## RPS13 (Small ribosomal subunit protein uS15) in Oryctolagus cuniculus

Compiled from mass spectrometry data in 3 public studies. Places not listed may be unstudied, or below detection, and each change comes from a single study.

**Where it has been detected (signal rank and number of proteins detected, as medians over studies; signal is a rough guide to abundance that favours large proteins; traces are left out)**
• liver (Oryctolagus cuniculus with Rabbit haemorrhagic disease virus)  rank 180 of 1200 (1 study)
• liver  rank 210 of 1100 (1 study)
• heart left ventricle  rank 1100 of 4300 (1 study)

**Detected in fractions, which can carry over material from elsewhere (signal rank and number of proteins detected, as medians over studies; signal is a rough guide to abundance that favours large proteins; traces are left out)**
• brain, extracellular vesicles  rank 480 of 1600 (1 study)